A0A669KAX9 Ribosomal_L2_C domain-containing protein in Homo sapiens

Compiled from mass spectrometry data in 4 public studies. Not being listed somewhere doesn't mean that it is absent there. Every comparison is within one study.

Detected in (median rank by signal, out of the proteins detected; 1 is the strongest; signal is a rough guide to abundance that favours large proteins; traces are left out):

- A549-ACE2 cells: no. 2200 of 6300 (1 study)
- A549-ACE2 cells (Homo sapiens with Severe acute respiratory syndrome coronavirus 2): no. 2400 of 6300 (1 study)
- T-ALL cells: no. 3300 of 7500 (1 study)
- gingival fibroblasts (Homo sapiens with Human alphaherpesvirus 1): no. 3600 of 5200 (1 study)

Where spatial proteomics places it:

- mitochondrion: SGBS adipocytes